## LOC479912 (Uncharacterized protein) in Canis lupus [F1Q3C4]

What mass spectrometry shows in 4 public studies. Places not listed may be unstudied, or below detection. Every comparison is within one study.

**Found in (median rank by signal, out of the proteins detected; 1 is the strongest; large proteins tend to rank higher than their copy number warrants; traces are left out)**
- endothelial colony-forming cells [rank 1700 of 7200 (1 study)]
- cerebrospinal fluid [rank 670 of 1000 (1 study)]
- mammary tumor [rank 1200 of 2000 (1 study)]

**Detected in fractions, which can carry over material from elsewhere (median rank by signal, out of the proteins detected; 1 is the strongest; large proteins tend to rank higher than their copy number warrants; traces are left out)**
- duodenum, mucus [rank 380 of 3300 (1 study)]
- ileum, mucus [rank 380 of 3100 (1 study)]
- cerebrospinal fluid, extracellular vesicles [rank 250 of 1300 (1 study)]
- jejunum, mucus [rank 500 of 3500 (1 study)]
- cerebrospinal fluid, SEC fraction 5 [rank 350 of 1200 (1 study)]
- cecum, mucus [rank 650 of 2700 (1 study)]
- distal colon, mucus [rank 800 of 3600 (1 study)]
- proximal colon, mucus [rank 840 of 3200 (1 study)]

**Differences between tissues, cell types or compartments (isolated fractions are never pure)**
- SEC fraction 3 (EV-enriched) vs intact CSF, in pooled cerebrospinal fluid from dogs: 13x higher (n=3)